Title: PDIL2-2 (Protein disulfide isomerase-like 2-2) in Oryza sativa

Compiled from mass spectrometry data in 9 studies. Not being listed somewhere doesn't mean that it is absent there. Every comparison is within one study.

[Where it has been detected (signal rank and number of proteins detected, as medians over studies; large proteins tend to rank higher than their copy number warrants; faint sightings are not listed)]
leaf; rank 810 of 6200 (5 studies, 540 to 1500)
anther; rank 480 of 1700 (1 study)
cultured cells; rank 600 of 1900 (1 study)
seed; rank 1100 of 6000 (1 study)
leaf (Oryza sativa with Magnaporthe oryzae); rank 810 of 2300 (1 study)
shoot; rank 1100 of 4300 (1 study)
shoot (Oryza sativa with Rhizoctonia solani); rank 1100 of 4300 (1 study)
seedling; rank 1500 of 4200 (1 study)